== AP complex subunit sigma (Ap1s2), Rattus norvegicus [A0A8I5ZVG9] ==

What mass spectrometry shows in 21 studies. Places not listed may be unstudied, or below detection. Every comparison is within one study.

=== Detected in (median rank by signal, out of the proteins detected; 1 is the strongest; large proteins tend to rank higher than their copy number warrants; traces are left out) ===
* INS-1E cells — #1500 of 6300 (2 studies, 1500 to 1600)
* cerebellum molecular layer — #1700 of 5100 (1 study)
* cerebellar white matter — #2000 of 4900 (1 study)
* cerebral cortex — #1800 of 3900 (1 study)
* heart — #2300 of 6400 (3 studies, 2200 to 4000)
* PC12 cells — #1900 of 3900 (1 study)
* right atrium — #2400 of 5700 (1 study)
* left atrium — #2400 of 5600 (1 study)
* right ventricle — #2500 of 5300 (1 study)
* trigeminal ganglion — #2500 of 4800 (1 study)
* nucleus accumbens — #2800 of 5900 (2 studies, 2200 to 3500)
* left ventricle — #2900 of 5400 (1 study)
* hippocampus — #3500 of 8000 (3 studies, 2900 to 5100)
* NR8383 cells — #3300 of 6000 (1 study)
* spinal cord — #3700 of 6700 (2 studies, 3200 to 4200)
* cultured neuronal cells — #3700 of 6300 (1 study)
* neurointermediate lobe of pituitary — #4100 of 7800 (1 study)
* primitive heart tube — #4400 of 7100 (1 study)
* heart primordium — #4600 of 7200 (1 study)

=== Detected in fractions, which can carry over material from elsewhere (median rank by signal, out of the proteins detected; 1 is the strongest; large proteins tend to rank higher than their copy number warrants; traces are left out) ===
* INS-1E cells, nucleus — #1500 of 9300 (1 study)
* INS-1E cells, membranes — #1500 of 9300 (1 study)
* INS-1E cells, cytoplasm — #1400 of 6800 (1 study)

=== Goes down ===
* Tbx18 transduction vs GFP transduction, in neonatal rat ventricular myocytes in culture: 1.7x (n=5)